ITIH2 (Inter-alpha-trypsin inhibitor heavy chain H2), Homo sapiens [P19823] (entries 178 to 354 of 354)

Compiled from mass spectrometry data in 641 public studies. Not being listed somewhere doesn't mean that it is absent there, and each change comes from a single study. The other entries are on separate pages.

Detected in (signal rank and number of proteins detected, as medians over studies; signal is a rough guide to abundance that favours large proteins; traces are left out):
soleus muscle; #1300 of 4700 (2 studies, 870 to 1800)
kidney cortex; #1300 of 4600 (2 studies, 950 to 1700)
meningioma; #800 of 1600 (2 studies, 500 to 1100)
high-grade glioma; #1200 of 3500 (2 studies, 940 to 1400)
type 2 skeletal muscle fibers; #890 of 1900 (1 study)
ovary; #1200 of 3600 (2 studies, 250 to 2200)
oral squamous cell carcinoma tissue; #850 of 1700 (1 study)
kidney tubules; #1500 of 5000 (1 study)
gastric tumor tissue immune cells; #860 of 1600 (1 study)
hepatocyte spheroids; #1200 of 3200 (3 studies, 970 to 2200)
peripheral blood mononuclear cells; #1800 of 6500 (2 studies, 1200 to 2300)
proximal colon; #880 of 1600 (1 study)
distal colon; #880 of 1600 (1 study)
platelets; #1300 of 3300 (4 studies, 580 to 2100)
primary hepatocytes; #1700 of 5400 (2 studies, 1600 to 1900)
type 1 skeletal muscle fibers; #1000 of 1900 (1 study)
iris; #1300 of 2800 (1 study)
dental plaque (microbial community with Homo sapiens); #1200 of 2500 (1 study)
liver spheroids; #1900 of 5900 (1 study)
dermal interstitial fluid; #890 of 1300 (1 study)
alveoli; #960 of 1400 (1 study)
lung alveoli; #1100 of 1700 (1 study)
esophageal epithelium; #1300 of 2500 (1 study)
skeletal muscle fibers; #1300 of 2400 (5 studies, 720 to 2200)
pancreas; #1600 of 3600 (6 studies, 720 to 1900)
frontal cortex; #2000 of 5500 (2 studies, 1200 to 2800)
endometrium; #1700 of 4000 (1 study)
hepatocytes; #1600 of 3500 (7 studies, 390 to 2400)
spleen; #1600 of 3200 (1 study)
temporal artery; #1800 of 4200 (1 study)
occipital artery; #1800 of 4200 (1 study)
Huh7 xenograft tumor (Homo sapiens with Mus musculus); #2000 of 4400 (1 study)
CA1 region of hippocampus; #2200 of 5300 (1 study)
pancreatic islets; #2200 of 5200 (2 studies, 680 to 3800)
exocrine pancreas; #2500 of 6700 (1 study)
colorectal adenoma; #2200 of 5200 (2 studies)
hepatic stellate cells; #2500 of 6400 (1 study)
ascending colon; #1600 of 2300 (1 study)
Ewing sarcoma xenograft tumors (Homo sapiens with Mus musculus); #2500 of 5600 (1 study)
medulla oblongata; #1800 of 2900 (1 study)
hippocampus; #2500 of 4700 (2 studies, 2300 to 2600)
prefrontal cortex; #3400 of 8500 (1 study)
cerebral cortex; #2800 of 5600 (3 studies, 2700 to 2800)
perirhinal cortex; #2800 of 4900 (1 study)
white matter; #3400 of 6900 (1 study)
neutrophils; #3000 of 5000 (1 study)
Huh7 cells (Homo sapiens with Severe acute respiratory syndrome coronavirus 2); #2900 of 4200 (1 study)
substantia nigra; #3100 of 5000 (2 studies, 3000 to 3300)
acute myeloid leukemia cells; #3000 of 4300 (1 study)
liver sinusoidal endothelial cells; #4300 of 6800 (1 study)

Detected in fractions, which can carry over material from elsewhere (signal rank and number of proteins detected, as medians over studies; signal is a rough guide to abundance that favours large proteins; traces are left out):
blood serum, monomeric IgA1 fraction; #1 of 33 (1 study)
HepG2 cells, culture medium; #6 of 1100 (1 study)
ascites, extracellular vesicles; #14 of 1600 (2 studies, 5 to 22)
blood serum, pH 11 detergent phase fraction; #8 of 160 (1 study)
blood plasma, depleted of abundant proteins (Homo sapiens with Salmonella enterica); #14 of 350 (1 study)
blood, depleted of abundant proteins; #20 of 710 (1 study)
synovial fluid, depleted of abundant proteins; #14 of 350 (1 study)
cord blood plasma, depleted of abundant proteins; #9 of 140 (1 study)
blood plasma, depleted of abundant proteins; #16 of 440 (42 studies, middle half 12 to 23)
blood serum, depleted of abundant proteins; #16 of 430 (20 studies, middle half 11 to 28)
blood serum, pH 7 detergent phase fraction; #11 of 170 (1 study)
kidney machine perfusate, depleted of abundant proteins; #22 of 600 (1 study)
blood serum, pH 11 aqueous phase fraction; #13 of 180 (1 study)
blood serum, extracellular vesicles; #24 of 580 (2 studies, 19 to 30)
wound fluid, peptide fraction (<30 kDa filtrate); #30 of 840 (1 study)
blood serum, pH 3 aqueous phase fraction; #13 of 130 (1 study)
blood serum, extracellular vesicles (Homo sapiens with Mycobacterium tuberculosis); #26 of 390 (1 study)
blood plasma, extracellular vesicles (Mus musculus with Homo sapiens with Plasmodium vivax); #23 of 250 (1 study)
blood serum, pH 7 aqueous phase fraction; #20 of 170 (1 study)
amniotic fluid, depleted of abundant proteins (Homo sapiens with Human cytomegalovirus); #51 of 960 (1 study)
blood serum, pH 3 detergent phase fraction; #21 of 140 (1 study)
bronchoalveolar lavage fluid, depleted of abundant proteins; #64 of 1200 (2 studies, 53 to 74)
blood plasma, extracellular vesicles (Homo sapiens with Leishmania infantum); #33 of 300 (1 study)
ascites, depleted of abundant proteins; #39 of 420 (1 study)
platelet-rich fibrin bioink secretome, secretome; #22 of 130 (1 study)
aortic valve, core matrisome extract; #53 of 740 (1 study)
cerebrospinal fluid, extracellular vesicles; #74 of 1300 (1 study)
blood plasma, extracellular vesicles; #58 of 770 (16 studies, middle half 25 to 130)
hemodialysis filter membrane eluate, eluate; #77 of 1000 (1 study)
salivary pellicle, 3-min pellicle; #50 of 440 (1 study)
retina, extracellular vesicles; #93 of 1300 (1 study)
skin, cellular extract; #110 of 1500 (1 study)
vitreous humor, depleted of abundant proteins; #41 of 210 (1 study)
ascites, soluble fraction; #56 of 380 (1 study)
leukocyte- and platelet-rich fibrin, culture medium; #88 of 900 (1 study)
blood plasma, perchloric acid-soluble fraction; #79 of 660 (1 study)
amniotic fluid, extracellular vesicles; #180 of 3400 (3 studies, 130 to 250)
platelets, secretome; #140 of 1900 (1 study)
pericardial fluid, depleted of abundant proteins; #63 of 380 (1 study)
aqueous humor, depleted of abundant proteins; #76 of 530 (1 study)
cerebrospinal fluid, bead-enriched fraction; #100 of 880 (1 study)
carotid atherosclerotic plaque, extracellular vesicles; #120 of 980 (2 studies)
cerebrospinal fluid, depleted of abundant proteins; #110 of 750 (3 studies, 57 to 150)
placenta, culture medium; #90 of 490 (1 study)
blood plasma, bead-enriched proteins; #65 of 240 (1 study)
lung scaffold, decellularized extracellular matrix; #93 of 480 (1 study)
urine, extracellular vesicles; #180 of 1700 (3 studies, 110 to 490)
atherosclerotic plaque, culture medium; #99 of 470 (1 study)
aortic valve, extracellular vesicles; #140 of 900 (1 study)
palmar fascia, decellularized extracellular matrix; #110 of 430 (1 study)
omentum, extracellular matrix; #150 of 730 (1 study)
placenta, extracellular matrix; #180 of 1100 (1 study)
aorta, anion exchange early peak; #190 of 1200 (1 study)
aorta, anion exchange late peak; #230 of 1200 (1 study)
primary hepatocytes, culture medium; #200 of 870 (1 study)
breast adipose tissue, extracellular vesicles; #360 of 2300 (1 study)
aorta, heparin cation exchange peak; #360 of 1900 (1 study)
aorta, whole extract; #340 of 1200 (1 study)
liver, microsomes; #680 of 3800 (1 study)
angular gyrus, sarkosyl-insoluble fraction; #720 of 4000 (1 study)
metastatic melanoma tissue, extracellular vesicles; #930 of 6000 (1 study)

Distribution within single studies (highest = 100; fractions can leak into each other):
hepatocytes 100, Kupffer cells 23, hepatic stellate cells 6, liver sinusoidal endothelial cells 3
dermis 100, stratum corneum 76, subcutis 64, epidermis 17
skull 100, vertebra 42, pelvis 37
stromal vascular fraction 100, adipocytes 15, white adipose tissue 14
fractions of blood serum: monomeric IgA1 fraction 100, polymeric IgA1 fraction 19, IgA1 immune complex fraction 1
gastric tumor stroma 100, gastric tumor tissue immune cells 49, gastric tumor tissue 30
dermal interstitial fluid 100, blood plasma 92, red blood cells 2
fractions of aorta: anion exchange early peak 100, anion exchange late peak 49, whole extract 27
fractions of aorta: anion exchange late peak 100, whole extract 49, heparin cation exchange peak 43

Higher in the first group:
MIS-C fully recovered vs MIS-C acute stage [blood plasma of children]: 3.4x (n=8)
third vs first blood sample during COVID-19 hospitalization [serum of adults hospitalized with severe COVID-19]: 1.5x (n=23)
4 months after COVID-19 vs acute phase [serum from human adults depleted of abundant proteins]: 1.7x (n=16)
1% blood spike-in vs no blood [cerebrospinal fluid from human donors]: 3.5x (n=4)
subarachnoid hemorrhage vs control [cerebrospinal fluid from human patients]: 2.8x (n=4)
colorectal cancer vs adenoma [colorectal carcinoma tissue vs colorectal adenoma tissue]: 1.7x (n=30)
active eosinophilic esophagitis vs controls without active disease [esophageal biopsies from people]: 2.3x (n=15)
aneurysm tissue without thrombus vs control aorta [infrarenal abdominal aorta tissue from human adults]: 5.1x (n=5)
lymphocyte-rich hepatocellular carcinoma vs adjacent normal tissue [formalin-fixed paraffin-embedded liver tissue from patients with hepatocellular carcinoma]: 2.2x (n=13)
acinar cell carcinoma vs normal [formalin-fixed paraffin-embedded pancreas tissue from people]: 2.6x (n=9)
pancreatoblastoma vs normal [formalin-fixed paraffin-embedded pancreas tissue from people]: 2.4x (n=9)
pancreatic ductal adenocarcinoma vs normal [formalin-fixed paraffin-embedded pancreas tissue from people]: 10x (n=9)
CKD stage 3 vs healthy controls [urine of adult people]: 21x (n=6)
CKD stage 5 vs healthy controls [urine of adult people]: 31x (n=6)
recipients 4 weeks after transplantation vs donors before transplantation [urine of people in living kidney transplantation]: 2.1x (n=23)
reconditioning with whole blood vs decellularized [tissue-engineered human veins]: 4.2x (n=15)

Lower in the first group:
adrenocortical tumour vs normal adrenal tissue [adrenal gland tissue from children]: 2.1x (n=32)
acute-phase COVID-19 vs recovery phase [blood plasma proteins enriched on silica beads from COVID-19 patients]: 2.1x (n=16)
MIS-C acute stage vs febrile viral infection [blood plasma of children]: 2.7x (n=16)
rare dermatological genetic disease patients vs control patients [blood plasma from adult human patients with a rare dermatological genetic disease vs blood plasma from adult human control patients]: 1.6x (n=5)
7 days storage vs immediate processing, citrate tube [large extracellular vesicles isolated from blood plasma of healthy adults]: 5.6x (n=3)
third trimester vs first trimester, unassisted conception [blood plasma of women with a live birth after infertility]: 2.2x (n=4)
COVID-19 patients vs healthy controls [high-abundance-protein-depleted serum from adult humans]: 1.4x (n=7)
ARDS vs healthy controls [serum from human adults]: 2.5x (n=5)
triple-negative breast tumor vs matched adjacent non-tumor tissue [surgically resected breast tissue from patients with triple-negative breast cancer]: 2.7x (n=9)
ulipristal acetate (12 weeks) vs before treatment [laser-capture microdissected lobular epithelium and peri-lobular stroma from breast tissue of premenopausal women]: 2.7x (n=4)
complicated lesion vs atheromatous plaque [human carotid artery tissue]: 9x (n=5)
colorectal cancer tumor vs adjacent normal tissue [colon tissue from colorectal cancer patients]: 1.7x (n=45)
normal human serum vs heat-inactivated human serum [purified Chlamydia trachomatis L2 elementary bodies after incubation with human serum]: 2.1x (n=3)
alcohol-related cirrhosis vs healthy liver [RIPA-soluble protein fraction of human liver tissue]: 1.9x (n=11)
severe alcohol-related hepatitis vs healthy liver [RIPA-insoluble protein fraction of human liver tissue]: 1.8x (n=11)

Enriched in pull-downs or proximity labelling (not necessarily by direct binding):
OxPAPC liposome pull-down vs PAPC liposome pull-down, CHAPS eluate [streptavidin-bead pull-downs from pooled human blood plasma]: 2.1x (n=3)
UV photo-crosslinked vs non-crosslinked [human serum proteins bound to EndoTAG-1 liposomes]: 2.3x (n=6, technical repeats)

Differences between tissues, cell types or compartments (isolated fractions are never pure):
primary adipocytes vs stromal vascular fraction [Homo sapiens]: 6.8x lower (n=7)
anion exchange late peak vs protein extract [guanidine-HCl extracts of thoracic aortic aneurysm tissue from patients]: 1.6x higher (n=3)
anion exchange early peak vs protein extract [guanidine-HCl extracts of thoracic aortic aneurysm tissue from patients]: 3.7x higher (n=3)
anion exchange late peak vs early peak [guanidine-HCl extracts of thoracic aortic aneurysm tissue from patients]: 1.9x lower (n=3)
EV-rich SEC fraction vs bulk protein SEC fraction [Homo sapiens ascites]: 2.1x higher (n=12)
extracellular vesicles vs neat plasma [Homo sapiens blood plasma]: 2.2x lower (n=2, technical repeats)
IgA1 immune complex fraction vs monomeric IgA1 fraction [Homo sapiens blood serum]: 70x lower (n=11)
polymeric IgA1 fraction vs monomeric IgA1 fraction [Homo sapiens blood serum]: 6.2x lower (n=9)
extracellular vesicles vs input CSF [Homo sapiens cerebrospinal fluid]: 2.3x higher (n=2, technical repeats)
cerebrospinal fluid vs blood plasma, medulloblastoma patients [Homo sapiens extracellular vesicles]: 4.4x lower (n=3)
fibroblastic focus vs adjacent alveoli [Homo sapiens]: 4.7x higher (n=6)
tumor cell regions vs cancer-associated fibroblast regions [Homo sapiens]: 3.4x lower (n=3)
red HAVOC partition vs bulk section [FFPE IDH-wild-type glioblastoma tissue sections]: 2x lower (n=3)
yellow vs red HAVOC partition [FFPE IDH-wild-type glioblastoma tissue sections]: 2.6x higher (n=3)
hepatic stellate cells vs hepatocytes [Homo sapiens]: 12x lower (n=3)
liver sinusoidal endothelial cells vs hepatocytes [Homo sapiens]: 35x lower (n=3)
stroma vs tumor epithelium [Homo sapiens]: 13x higher (n=15)
red blood cells vs dermal interstitial fluid [Homo sapiens]: 120x lower (n=5)
skull vs pelvis [Homo sapiens]: 2.2x higher (n=15)
skull vs vertebra [Homo sapiens]: 2x higher (n=15)
subacromial bursa vs supraspinatus tendon [Homo sapiens]: 2.8x lower (n=7)
synovial fluid vs blood plasma [Homo sapiens]: 1.6x lower (n=9)
whole adipose tissue vs stromal vascular fraction [Homo sapiens]: 7.1x lower (n=7)

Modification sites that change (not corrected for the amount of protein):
S60 phosphorylation (P19823): CRP-XL (10 µg/ml, 5 min) vs resting [washed blood platelets from healthy adult volunteers]: 1.3x lower (n=5)